# Enterococcus faecalis mnmG tRNA uridine 5-carboxymethylaminomethyl modification enzyme MnmG

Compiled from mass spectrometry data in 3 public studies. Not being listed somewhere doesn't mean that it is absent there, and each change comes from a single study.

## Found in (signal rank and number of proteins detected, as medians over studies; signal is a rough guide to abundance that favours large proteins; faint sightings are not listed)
- cultured cells [#250 of 1100 (2 studies, 140 to 370)]
- biofilm (Proteus mirabilis with Enterococcus faecalis) [#1100 of 5000 (1 study)]

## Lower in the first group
- 6 h vs 1 h after dilution into fresh BHI — Enterococcus faecalis OG1RF cultures in BHI broth — 1.4-fold (n=3)